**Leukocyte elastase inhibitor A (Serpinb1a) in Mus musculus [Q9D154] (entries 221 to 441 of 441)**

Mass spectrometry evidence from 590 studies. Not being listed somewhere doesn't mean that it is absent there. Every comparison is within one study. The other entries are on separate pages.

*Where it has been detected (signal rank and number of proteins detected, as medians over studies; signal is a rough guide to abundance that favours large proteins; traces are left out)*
lymph node T cells — #3100 of 7000 (1 study)
sperm — #2500 of 4600 (2 studies, 2400 to 2700)
cardiomyocytes — #2900 of 5800 (2 studies, 2300 to 3500)
IMG microglial cells — #3400 of 7700 (2 studies, 3300 to 3400)
Th17 cells — #3000 of 6000 (1 study)
NCU10K cells — #2400 of 3600 (1 study)
brown adipose tissue — #3000 of 5600 (6 studies, 1600 to 3400)
MEF cells — #2900 of 5100 (1 study)
dentate gyrus — #2600 of 3800 (2 studies, 1900 to 3200)
iKras PDAC cells — #3000 of 5100 (1 study)
gastruloids — #3200 of 5000 (1 study)
Th2 cells — #3900 of 7100 (1 study)
ML-1 cells — #4000 of 7100 (1 study)
round spermatids — #3700 of 5200 (1 study)
NSC-34 cells — #4100 of 6300 (1 study)
N9 microglia — #4300 of 6300 (1 study)
retina — #5100 of 7700 (1 study)
posterior presomitic mesoderm — #5300 of 7800 (1 study)
MIN6 cells — #5600 of 8300 (1 study)

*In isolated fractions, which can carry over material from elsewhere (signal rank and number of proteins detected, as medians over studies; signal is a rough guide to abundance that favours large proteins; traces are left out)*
mast cell intracellular traps, secretome — #2 of 440 (1 study)
mast cells, secretome — #2 of 340 (1 study)
bone marrow neutrophils, neutrophil extracellular traps — #18 of 4600 (1 study)
bone marrow neutrophils, neutrophil extracellular traps (Mus musculus with SFTS virus) — #20 of 4200 (1 study)
MH-S cells, extracellular vesicles — #59 of 4300 (1 study)
bone marrow, cytoplasm — #83 of 7300 (1 study)
bone marrow c-Kit+ cells, culture medium — #32 of 1000 (1 study)
feces, extracellular proteins (Mus musculus with microbial community) — #51 of 370 (1 study)
intestinal organoids, mitochondria — #200 of 2700 (1 study)
pancreas, peptide fraction (molecular weight cut-off filtrate) — #100 of 470 (1 study)
small intestine, extracellular vesicles — #150 of 900 (1 study)
spinal cord, insoluble fraction — #380 of 3800 (1 study)
liver, cytoplasm — #510 of 6600 (1 study)
C2C12 cells, cytoplasm — #530 of 6900 (1 study)
C2C12 myotubes, culture medium — #240 of 1200 (1 study)
bone marrow, membranes — #660 of 8500 (1 study)
skeletal muscle, soluble fraction — #410 of 3100 (1 study)
lung, nuclear extract — #660 of 7400 (1 study)
brain and spinal cord, myelin — #520 of 4400 (1 study)
dental epithelium, nucleus — #380 of 2000 (1 study)
spleen, integral membranes — #470 of 2200 (1 study)
striatum synaptosomes, synaptosomes — #520 of 2500 (1 study)
lung, soluble fraction — #550 of 1900 (1 study)
brain, extracellular vesicles — #820 of 3700 (1 study)
brain microvessels, microvascular fragments — #1300 of 9100 (1 study)
gonadal white adipocytes, culture medium — #1200 of 6900 (1 study)
brain, membranes — #970 of 4600 (1 study)
striatum, synaptosomes — #1300 of 7800 (1 study)
hippocampus, cytosol — #1400 of 7800 (1 study)
primary myoblasts, cytoplasm — #1000 of 3800 (1 study)
gastrocnemius muscle, soluble fraction — #1200 of 4300 (1 study)
kidney, nuclear extract — #1600 of 7200 (1 study)
cerebral cortex, cytosol — #1900 of 8200 (1 study)
cerebral cortex, synaptoneurosomes — #2100 of 8600 (1 study)

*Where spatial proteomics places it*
cytoplasm — liver

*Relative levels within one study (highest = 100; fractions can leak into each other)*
mesangial cells 100, glomerular endothelial cells 3
brain 100, kidney 56, liver 26
intestinal villus 100, intestinal crypt (Paneth cell-enriched) 22, intestinal smooth muscle 9
spleen 100, lung 65, thymus 2, kidney 1
BV-2 cells 100, microglia 63, cultured microglia 13
brain 100, kidney 58, liver 41
large intestine 100, small intestine 74, spleen 37, brain 33, down to liver 3
sciatic nerve 100, dorsal spinal cord 91, paw skin 75, dorsal root ganglion 40

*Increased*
3T3-L1 adipocytes differentiated in culture; Lactobacillus reuteri lysate vs untreated, day 8 of differentiation: 1.6-fold (n=4)
secreted proteins in concentrated culture supernatant of mouse 9091 pancreatic cancer cells; trametinib plus nintedanib (3 days) vs untreated: 43-fold (n=3)
secreted proteins in concentrated culture supernatant of mouse 9091 pancreatic cancer cells; trametinib plus nintedanib (7 days) vs untreated: 34-fold (n=3)
aorta arch of adult male Ldlr-/- mice; high-fat diet vs normal chow diet: 1.5-fold (n=5)
aorta segments of adult male Ldlr-/- mice; angiotensin II infusion vs saline: 3.9-fold (n=48)
primary B cells from mouse lymph nodes, activated in culture; rapamycin vs no rapamycin, both with anti-IgM + anti-CD40 + IL-4: 1.6-fold (n=3)
primary B cells from mouse lymph nodes; MYCi361 vs untreated, both activated: 1.9-fold (n=3)
splenic CD23+ B cells from mice, purified and stimulated in vitro; TLR9 ligand added vs none, in wild-type B cells stimulated with anti-IgM and anti-CD40: 1.3-fold (n=4)
splenic CD23+ B cells from mice, purified and stimulated in vitro; TLR9 ligand added vs none, in Rock1 knockout B cells stimulated with anti-IgM and anti-CD40: 1.5-fold (n=4)
brain of C57BL/6J mice; 4 weeks vs 1 week of age: 6.5-fold (n=9)
brain of C57BL/6J mice; 8 weeks vs 4 weeks of age: 2.1-fold (n=10)
crude synaptic vesicle fraction from brains of mice; 3 months vs 1 month old, wild type: 2.4-fold (n=3)
crude synaptic vesicle fraction from brains of mice; 10 months vs 1 month old, wild type: 2.3-fold (n=3)
bronchoalveolar lavage fluid of mice; LPS (48 h) vs unchallenged, wild type mice: 5.3-fold
bronchoalveolar lavage fluid of mice; LPS (48 h) vs unchallenged, mannose receptor knockout mice: 6-fold
interscapular brown adipose tissue of mice; high-fat diet vs normal chow diet: 1.6-fold (n=4)
mouse C2C12 myoblast cells; Psme3 siRNA vs control luciferase siRNA: 1.7-fold (n=2)
cultured Kras-driven mouse cancer cells (PMXS vector control line); 24 h starvation vs untreated: 1.4-fold (n=3)
primary CD4+ T cells from mice transduced with a Foxk1 vector vs primary CD4+ T cells from mice transduced with an empty vector; FOXK1 overexpression vs empty vector, non-stimulated: 3.6-fold (n=4)
primary CD4+ T cells from mice transduced with a Foxk1 vector vs primary CD4+ T cells from mice transduced with an empty vector; FOXK1 overexpression vs empty vector, both activated with CD3/CD28 for 24 h: 2.4-fold (n=4)
primary CD4+ T cells from mice transduced with a Foxk1 vector vs primary CD4+ T cells from mice transduced with an empty vector; FOXK1 overexpression vs empty vector, both activated with CD3/CD28 for 48 h: 1.8-fold (n=4)
CD8 T cells sorted from lymph nodes of P14 TCR-transgenic mice after in vitro peptide stimulation; PD184352 (2 uM) vs no inhibitor, both GP33-stimulated for 24 h: 1.8-fold (n=3)
mouse CD8 T cells activated and expanded in culture for 8 days; Dot1l knockout vs wild type: 2.8-fold (n=4)
mouse CD8 T cells activated and expanded in culture for 8 days; SGC-0946 vs DMSO: 2.2-fold (n=4)
cecum of adult female C57BL/6J mice; germ-free vs conventional microbiota: 1.5-fold (n=7)
decellularized extracellular matrix of colon from mice; DSS colitis day 10 vs healthy: 2.2-fold (n=5)
decellularized extracellular matrix of colon from mice; DSS colitis day 38 vs healthy: 5.2-fold (n=5)
decellularized extracellular matrix of colon from mice; DSS colitis day 80 vs healthy: 4-fold (n=5)
L3-5 dorsal root ganglia of 12-week-old male mice; spared nerve injury vs sham, 7 days after surgery: 1.5-fold (n=6)
L3-5 dorsal root ganglia of 12-week-old female mice; spared nerve injury vs sham, 14 days after surgery: 1.5-fold (n=5)
46C mouse embryonic stem cells; 2i + LIF medium vs serum + LIF medium: 4.1-fold (n=2)
mouse EPP2 pancreatic cancer cells with doxycycline-induced Cas9; Ctu1 knockout vs control, both with 50 nM rapamycin: 1.6-fold (n=5)
mouse EPP2 pancreatic cancer cells with doxycycline-induced Cas9; Elp3 knockout vs control, both with 50 nM rapamycin: 2-fold (n=5)
forepaws of mice; RDEB vs wild type, 3-4 weeks old: 2-fold (n=3)
forepaws of mice; RDEB vs wild type, 10 weeks old: 2-fold (n=3)
frontal cortex of wild-type mice; 18 months vs 10 weeks of age: 1.6-fold (n=4)
medium conditioned for 24 h by gonadal white adipose tissue adipocytes from high-fat-diet-fed mice; medium from Atg7 knockout adipocytes vs medium from wild type adipocytes, both on high-fat diet: 1.6-fold (n=4)
hearts of mice; AAV wild-type Rbm20 vs PBS, in wild-type mice: 1.9-fold (n=4)
neutrophils differentiated from mouse Hoxb8 cells for 4 days vs mouse Hoxb8 cell-derived progenitors, before differentiation; day 4 neutrophils vs day 0 progenitors, control cells: 11-fold (n=3)
immortalized adult-derived mouse microglial (IMG) cells; Kdm5b knockout pool vs wild type: 2.8-fold (n=3)
mini-gut organoids grown from mouse Lgr5+ intestinal stem cells in Matrigel; differentiated enterocyte-like state (Wnt inhibition with IWP-2) vs crypt-like state (Wnt stimulation with CHIR99021): 4.5-fold (n=3)
culture medium of mini-gut organoids grown from mouse Lgr5+ intestinal stem cells; differentiated enterocyte-like state (Wnt inhibition with IWP-2) vs crypt-like state (Wnt stimulation with CHIR99021): 2.8-fold (n=2)
mini-gut organoids grown in Matrigel from mouse Lgr5+ intestinal stem cells; differentiated (Wnt inhibition, IWP-2) vs crypt-like (Wnt stimulation, CHIR99021): 4.5-fold (n=3)
small intestinal organoids from VillinCreER T2 Cdk8 flox/flox Cdk19 knockout mice; 4-OHT-induced Cdk8 deletion (Cdk8/19 knockout) vs ethanol vehicle: 2.5-fold (n=3)
kidney of adult mice; unilateral ureteral obstruction vs sham operation: 17-fold (n=5)
kidney of C57BL/6J mice; 4 weeks vs 1 week of age: 1.7-fold (n=10)
liver of mice on Western diet; UCP1/SUCNR1 double knockout vs UCP1 knockout, both on Western diet: 2.3-fold
livers of adult female mice after 24 h fasting; hepatocyte Tsc1 knockout with RagA GTP vs wild type: 1.6-fold (n=4)
lung of adult male C57BL/6 mice; LPS vs saline control: 1.6-fold (n=3)
quiescent primary lung fibroblasts from mice, grown to confluence in culture; 32 °C vs 37 °C, both in 350 mOsm/l medium: 2-fold (n=2)
mouse macrophages in culture; Neisseria OMVs (50 µg/mL, 24 h) vs PBS: 1.9-fold (n=3)
macrophages differentiated in culture from mouse Hoxb8 progenitors with M-CSF; LPS (100 ng/ml, 24 h) vs untrained: 1.8-fold (n=4)
macrophages differentiated in culture from mouse Hoxb8 progenitors with M-CSF; poly(I:C) (10 µg/ml, 24 h) vs untrained: 1.8-fold (n=4)
cultured primary mouse mast cells; IgE and IL-33 vs untreated: 1.7-fold (n=4)
purified monocytic myeloid-derived suppressor cells differentiated ex vivo from bone marrow of C57BL/6 mice vs ex vivo differentiated bone marrow-derived myeloid cells of C57BL/6 mice cultured in B16F0-MCSF conditioned medium; monocytic MDSC vs TAM: 9.7-fold (n=3)
mouse prostate cancer MPC3 cells; RNF185 shRNA knockdown vs empty pLKO vector control: quantified only in RNF185 knockdown (n=3)
MutuDC dendritic cell line from mouse; CpG vs mock: 33-fold (n=3)
mouse NIH-3T3 fibroblasts; valinomycin vs vehicle: quantified only in Valinomycin (n=3)
YFP-high sorted Purkinje neurons of mice; Mfn2 knockout vs control, at 8 weeks: 2.3-fold (n=3)
right ventricle of mice; Pkp2 conditional knockout vs control: 1.7-fold (n=5)
sciatic nerve of C57BL/6J mice; 14-week-old vs 4-week-old females: 1.7-fold (n=3)
sciatic nerve of 4-week-old female mice; spared nerve injury vs sham surgery, 7 days after: 1.5-fold (n=6)
sciatic nerve of 4-week-old female mice; spared nerve injury vs sham surgery, 14 days after: 1.8-fold (n=5)
sciatic nerve of 4-week-old male mice; spared nerve injury vs sham surgery, 7 days after: 1.8-fold (n=6)
sciatic nerve of 4-week-old male mice; spared nerve injury vs sham surgery, 14 days after: 2-fold (n=6)
skin of mice; skin incision vs sham: 2.4-fold (n=3)
back skin of adult mice; imiquimod with vehicle gel vs vehicle gel only: 2.3-fold (n=6)
soleus muscle of adult male C57BL/6J mice; hypergravity (3 g) vs normal gravity (1 g): 3.7-fold (n=5)
spleen of C57BL/6J mice; 4 weeks vs 1 week of age: 2.3-fold (n=10)
tears of adult female mice; corneal abrasion (18 h) vs basal, in Pax6+/+ mice: 1.7-fold (n=5)
tears of adult male mice; corneal abrasion (18 h) vs basal, in Pax6+/- mutant mice: 2.8-fold (n=5)
tears of adult female mice; Pax6+/- mutant vs Pax6+/+ control, basal tears: 1.9-fold (n=5)
testes of adult mice; Mov10l1 conditional knockout vs littermate control: 2-fold (n=5)
in vitro differentiated Th17 cells from mouse; activin A vs control: 1.9-fold (n=6)
tibialis anterior muscle of adult C57BL/6 mice electroporated with plasmid; MuRF1 overexpression vs empty vector control: 2.3-fold (n=4)
24 h urine collections from adult LRP2(fl/fl);apoE-Cre mice; proximal tubule megalin deletion vs Cre-negative control, before cardiac arrest and CPR: 3.1-fold (n=2)

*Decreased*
primary B cells from mouse lymph nodes, activated in culture; LPS + IL-4 stimulation vs naive: 3.1-fold (n=3)
primary B cells from mouse lymph nodes; activated vs naive: 3-fold (n=3)
CD19+ B cells sorted from lymph nodes of adult C57BL/6 mice; LPS and IL-4 (24 h) vs naive: 2.6-fold (n=3)
B cells purified from lymph nodes of adult C57BL/6 mice; anti-CD40 (40 h) vs naive: 1.8-fold (n=3)
B cells purified from lymph nodes of adult C57BL/6 mice; anti-CD40 + IL-4 (40 h) vs naive: 6-fold (n=3)
B cells purified from lymph nodes of adult C57BL/6 mice; anti-IgM (40 h) vs naive: 5.8-fold (n=3)
B cells purified from lymph nodes of adult C57BL/6 mice; anti-IgM + anti-CD40 (40 h) vs naive: 9.1-fold (n=3); this study has 2 more such comparisons
blood plasma of haptoglobin-knockout mice; 5 days after Trypanosoma brucei brucei infection vs before infection, in haptoglobin-knockout mice: 3-fold (n=4)
C2C12 mouse myotubes; sorafenib vs DMSO: 1.6-fold (n=3)
mouse C3H10T1/2 cells; Acly shRNA knockdown vs control: 2.2-fold (n=3)
CD8+ T cells from wild-type mice; CD3/CD28 stimulation for 48 h vs not stimulated, Foxk1 knockout: 6.7-fold (n=4)
EpCAM+ colonic epithelial cells sorted from distal colon of C57BL/6 mice; wild-type C. rodentium-attached cells (6 dpi) vs uninfected: 2.1-fold (n=3)
EpCAM+ colonic epithelial cells sorted from distal colon of C57BL/6 mice; CRM12 C. rodentium-attached cells (6 dpi) vs uninfected: 1.8-fold (n=3)
corpus callosum of mice; lysolecithin lesion at 7 dpi vs no injection: 1.6-fold (n=4)
in vitro activated cytotoxic T lymphocytes from mouse, maintained in IL-2; Usp30 knockout vs wild type, both restimulated with anti-CD3 for 4.5 h: 1.6-fold (n=4)
in vitro activated cytotoxic T lymphocytes from mouse, maintained in IL-2; Usp30 knockout vs wild type, both restimulated with anti-CD3 for 4.5 h plus cycloheximide: 1.5-fold (n=4)
cultured dorsal root ganglion explants of adult wild-type mice; oxaliplatin (50 uM, 48 h) vs vehicle: 1.8-fold (n=4)
mouse embryonic fibroblasts and early iPSC colonies during reprogramming with Yamanaka factors; CYLD-deficient vs wild-type, day 4 of reprogramming: 7.1-fold (n=3)
mouse embryonic stem cells (E14TG2a) differentiated towards epiblast-like cells; 24 h of epiblast-like cell induction vs untreated: 3.9-fold (n=4)
mouse embryonic stem cells (E14TG2a) differentiated towards epiblast-like cells; 48 h of epiblast-like cell induction vs untreated: 18-fold (n=4)
mouse embryonic stem cells (E14TG2a) differentiated towards epiblast-like cells; 72 h of epiblast-like cell induction vs untreated: 19-fold (n=4)
mouse E14Tg2a embryonic stem cells; serum/LIF steady state vs 2iL ground state: quantified only in 2iL ground state (n=3)
mouse E14Tg2a embryonic stem cells; epiblast-like stem cells (72 h) vs 2iL ground state: quantified only in 2iL ground state (n=3)
mouse E14Tg2a embryonic stem cells; 2iL to serum/LIF for 1 day vs 2iL: 3.7-fold (n=3)
mouse E14Tg2a embryonic stem cells; CHIR99021 only (PD0325901 withdrawn) for 1 day vs 2iL: 1.9-fold (n=3)
mouse E14Tg2a embryonic stem cells; CHIR99021 only (PD0325901 withdrawn) for 3 days vs 2iL: 4.3-fold (n=3)
epididymal visceral white adipose tissue of mice; 8 weeks high-fat diet vs 8 weeks regular chow: 2.6-fold (n=5)
epididymal visceral white adipose tissue of mice; 4 weeks high-fat diet then 4 weeks chow vs 8 weeks regular chow: 2.3-fold (n=5)
mouse embryonic stem cell-derived gastruloids; 48 h vs 0 h: quantified only in 0 h (n=3)
mouse embryonic stem cell-derived gastruloids; 72 h vs 0 h: quantified only in 0 h (n=3)
mouse embryonic stem cell-derived gastruloids; 96 h vs 0 h: quantified only in 0 h (n=3)
mouse embryonic stem cell-derived gastruloids; 120 h vs 0 h: quantified only in 0 h (n=3)
hearts of adult C57BL/6J mice; Alpk3 W1538X mutant (control AAV9) vs wild type: 1.5-fold (n=5)
hippocampus of adult mice; type 2 diabetes (DMSO vehicle) vs healthy control: 2.8-fold (n=4)
mouse iKras pancreatic ductal adenocarcinoma cells; Kras G12D induction (doxycycline 24 h) vs uninduced: 2.3-fold (n=2)
immortalized adult-derived mouse microglial (IMG) cells; LPS (24 h) vs untreated, in wild type cells: 1.9-fold (n=3)
immortalized adult-derived mouse microglial (IMG) cells; LPS (24 h) vs untreated, in Kdm5b knockout cells: 1.7-fold (n=3)
intestinal epithelial cells isolated from the colon of mice; wild-type Citrobacter rodentium infection vs uninfected: 1.8-fold (n=2)
liver of C57BL/6N-background mice; Apc/Smad4 intestinal cancer cachexia vs wild-type littermates, females: 2.5-fold (n=2)
liver of C57BL/6N-background mice; Apc/Smad4 intestinal cancer cachexia vs wild-type littermates, males: 1.7-fold (n=2)
liver of BALB/c nude mice; SEKI melanoma xenograft cachexia vs tumour-free controls, females: 1.6-fold (n=2)
liver of mice; HPRT1 DsiRNA lipid nanoparticles vs no lipid nanoparticles, wild type: 3.1-fold (n=3)
liver of mice; HPRT1 DsiRNA lipid nanoparticles vs no lipid nanoparticles, LDLR knockout: 2.7-fold (n=3)
liver of mice; liver-specific Lonp1 knockout vs wild type: 1.8-fold (n=3)
liver of mice; with gut microbiota vs germ-free, both fed echium oil diet: 1.9-fold (n=5)
lung of mice; Bothrops jararaca venom (3 h) vs saline: 2-fold (n=6)
mouse embryonic fibroblast (MEF) cells; osmotic stress (sucrose 450 mosm/L, 24 h) vs control medium, both Bpgm knockdown: 2.5-fold (n=5)
mouse MIN6 pancreatic beta-cells; Tmed6 knockdown vs control: 2.1-fold (n=4)
mouse NIH-3T3 fibroblasts; valinomycin with oleic acid vs valinomycin alone: quantified only in Valinomycin (n=3)
NIH3T3 mouse fibroblast stable clones expressing human Erk1; Erk1 R84H vs wild-type Erk1, day 1: 3.6-fold (n=3)
NIH3T3 mouse fibroblast stable clones expressing human Erk1; Erk1 R84S vs wild-type Erk1, day 3: 2.6-fold (n=3)
NIH3T3 mouse fibroblast stable clones expressing human Erk1; Erk1 R84H vs wild-type Erk1, day 3: 3.6-fold (n=3)
islets of Langerhans from young adult mice; beta-cell Atg7 knockout vs littermate control: 1.4-fold (n=3)
prostate tissue of mice; hormone pellet (8 weeks) vs untreated: 5-fold (n=7)
RAW264.7-Dox-Cas9 mouse macrophage cells with Cas9 induced by doxycycline; LPS vs untreated, in ROSA control knockout cells: 1.6-fold (n=3)
subcutaneous white adipose tissue of adult male C57BL/6 mice; high-fat diet vs control diet: 2-fold (n=6)
subcutaneous white adipose tissue of male C57BL/6J mice; cold (5 °C) vs thermoneutral (30 °C), 3 weeks: 1.9-fold (n=5)
in vitro-expanded IL-17-producing γδ T cells from mouse lymph nodes; IL-1β and IL-23 (psoriatic) vs IL-7 alone (homeostatic): 1.7-fold (n=12)

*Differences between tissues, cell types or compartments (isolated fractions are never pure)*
Mus musculus; isolated brain endothelial cells vs full brain tissue: 1.5-fold lower (n=4)
Mus musculus; tuft cells vs secretory progenitors and deep crypt secretory cells: 2.7-fold higher (n=3)
Mus musculus; GFP-positive interneurons vs GFP-negative cells, both from sham mice: 2.7-fold higher (n=6)
Mus musculus; cTECs vs mTECs: 4.4-fold lower (n=3)
Mus musculus; distal vs proximal colon epithelium: 1.6-fold higher (n=4)
Mus musculus; dorsal spinal cord vs dorsal root ganglia: 2.3-fold higher (n=6)
laser-capture microdissected regions of mouse small intestine; crypt region (Paneth cell-enriched) vs villi: 4.7-fold lower (n=3)
Mus musculus; kidney vs brain: 1.8-fold lower (n=2)
Mus musculus nuclear extract; kidney vs liver, ZT4: 3-fold higher (n=3)
Mus musculus nuclear extract; kidney vs liver, ZT7: 4.7-fold higher (n=3)
Mus musculus; abscess vs cortex, 4 days post infection: 9.1-fold higher (n=3)
Mus musculus; Lgr5-high cells vs Lgr5-low cells: 1.9-fold lower (n=12)
Mus musculus; liver vs brain: 3.9-fold lower (n=2)
Mus musculus; liver vs brain: 2.5-fold lower (n=2)
Mus musculus; lung vs kidney: 81-fold higher (n=3)
Mus musculus nuclear extract; lung vs liver, ZT7: 16-fold higher (n=3)
Mus musculus nuclear extract; lung vs liver, ZT10: 4.6-fold higher (n=3)
Mus musculus; mesangial cells vs endothelial cells: 34-fold higher (n=5)
Mus musculus; sorted mast cells vs total peritoneal exudate cells: 16-fold higher (n=6)
Mus musculus; pDC vs cDC2: 1.6-fold lower (n=4)
Mus musculus; preCFU-E vs preMegE, both wild type: 4.4-fold lower (n=3)
heart tissue of mice; right atrium vs right ventricle: 1.6-fold higher (n=3)
soleus muscle of mice, dissected into parts; tendon vs muscle-tendon junction: 1.9-fold higher (n=4)
Mus musculus; thymus vs spleen: 49-fold lower (n=3)